## TATDN1 (TatD DNase domain containing 1) in Equus caballus [ENSECAP00000009188]

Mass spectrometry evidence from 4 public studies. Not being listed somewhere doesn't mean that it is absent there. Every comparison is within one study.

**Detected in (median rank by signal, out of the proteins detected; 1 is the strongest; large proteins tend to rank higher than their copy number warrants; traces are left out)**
left ventricle; rank 1100 of 3600 (2 studies, 740 to 1400)
right atrium; rank 1200 of 3900 (2 studies, 850 to 1500)
right ventricle; rank 1500 of 4600 (1 study)
left atrium; rank 1400 of 3100 (3 studies, 870 to 1700)
myofibroblasts; rank 1500 of 3200 (1 study)